## ILF2 – Interleukin enhancer binding factor 2, Gallus gallus

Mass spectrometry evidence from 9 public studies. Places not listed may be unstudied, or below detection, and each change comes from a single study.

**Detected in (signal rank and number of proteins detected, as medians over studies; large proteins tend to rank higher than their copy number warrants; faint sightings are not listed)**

- chondrogenic micromass culture  #290 of 5900 (1 study)
- midbrain  #440 of 5800 (1 study)
- brain  #470 of 6300 (1 study)
- DT40 cells  #570 of 5100 (2 studies, 360 to 770)
- bursa of Fabricius (Gallus gallus with Reticuloendotheliosis virus)  #600 of 5600 (1 study)
- skeletal muscle  #470 of 1000 (1 study)
- liver  #1000 of 3300 (2 studies, 660 to 1400)

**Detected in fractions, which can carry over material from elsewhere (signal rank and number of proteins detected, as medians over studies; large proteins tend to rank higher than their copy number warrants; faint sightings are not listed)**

- DT40 cells, chromatin  #730 of 5700 (1 study)

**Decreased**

- chondrogenic micromass cultures from chicken embryonic limb bud chondroprogenitor cells; day 15 vs day 1 of chondrogenic culture: 2x (n=3)

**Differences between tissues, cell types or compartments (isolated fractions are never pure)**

- Gallus gallus embryo cells; migrasomes (collagen) vs cell body: 1.9x lower (n=3)